**Arabidopsis thaliana RRP7 – Ribosomal RNA-processing 7 protein**

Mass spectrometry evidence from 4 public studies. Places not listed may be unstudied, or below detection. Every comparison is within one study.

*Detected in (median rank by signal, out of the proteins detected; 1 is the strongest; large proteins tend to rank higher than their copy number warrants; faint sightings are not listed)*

  whole plant: rank 2500 of 10000 (1 study)
  mature pollen: rank 2100 of 3700 (1 study)

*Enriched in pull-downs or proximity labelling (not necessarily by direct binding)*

  SPL-GFP anti-GFP pull-down vs input — anti-GFP pull-downs from nuclear extracts of induced inflorescences of Arabidopsis thaliana pSPL:SPL-GFP pAP1:AP1-GR ap1 cal plants at 9 days after induction vs nuclear extracts of induced inflorescences of Arabidopsis thaliana pSPL:SPL-GFP pAP1:AP1-GR ap1 cal plants at 9 days after induction — 5.2× (n=4)
  TurboID-ROP6 pull-down vs TurboID-YFP alone, both IAA-treated — streptavidin pull-downs from 7-day-old Arabidopsis thaliana seedlings expressing TurboID-Venus-ROP6 vs streptavidin pull-downs from 7-day-old Arabidopsis thaliana seedlings expressing TurboID-YFP — 12× (n=3)